## cbln10 – Zgc:136272 in Danio rerio

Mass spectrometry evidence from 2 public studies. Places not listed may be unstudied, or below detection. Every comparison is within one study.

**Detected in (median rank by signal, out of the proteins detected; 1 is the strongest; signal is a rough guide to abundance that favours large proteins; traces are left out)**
- liver: rank 1200 of 5200 (1 study)
- ventricle: rank 3400 of 5000 (1 study)
- atrium: rank 3500 of 5300 (1 study)